== miaB tRNA-2-methylthio-N(6)-dimethylallyladenosine synthase, Zymomonas mobilis ==

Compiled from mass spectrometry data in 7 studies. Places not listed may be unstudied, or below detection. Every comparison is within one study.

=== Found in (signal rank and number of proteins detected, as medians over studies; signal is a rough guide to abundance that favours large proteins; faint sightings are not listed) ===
cultured cells | no. 580 of 1500 (7 studies, 540 to 960)

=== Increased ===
xylose-utilizing Zymomonas mobilis 2032 cells fermenting synthetic hydrolysate | lignocellulose-derived inhibitors vs none, early-xylose phase | 1.7x (n=3)
xylose-utilizing Zymomonas mobilis 2032 cells fermenting synthetic hydrolysate | lignocellulose-derived inhibitors vs none, late-xylose phase | 1.7x (n=3)
extracellular fraction (culture supernatant) of Zymomonas mobilis ZM4 expressing Caulobacter crescentus glycosyl hydrolase GH3 | sucrose-adapted growth vs glucose growth | 1.8x (n=3)

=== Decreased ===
cell pellets of Zymomonas mobilis ZM4 expressing Caulobacter crescentus glycosyl hydrolase GH3 | cellobiose-adapted growth vs glucose growth | 1.7x (n=3)
Zymomonas mobilis ZM4 cells grown in rich medium with glucose | aerobic vs anaerobic growth, rich medium, growth phase | 1.6x (n=3)
Zymomonas mobilis ZM4 cells grown in rich medium with glucose | aerobic vs anaerobic growth, rich medium, stationary phase | 3.7x (n=3)
anaerobic minimal-medium cultures of Zymomonas mobilis ZM4 grown on glucose | ammonium-limited shift to N2 fixation (2 h) vs ammonium-replete control at 2 h | 2.3x (n=2)
anaerobic minimal-medium cultures of Zymomonas mobilis ZM4 grown on glucose | 6 h vs first sample during ammonium-limited shift to N2 fixation | 5.9x (n=3)
Zymomonas mobilis ZM4 cultures grown anaerobically | 25% hydrolysate vs minimal medium | 1.5x (n=3)
Zymomonas mobilis ZM4 cultures grown anaerobically | 0.3 M ethanol vs untreated minimal medium | 1.8x (n=3)
Zymomonas mobilis ZM4 cultures grown anaerobically | 0.6 M ethanol vs untreated minimal medium | 1.7x (n=3)
Zymomonas mobilis ZM4 cultures grown anaerobically | 0.8 M ethanol vs untreated minimal medium | 1.7x (n=3); this study has 2 more such comparisons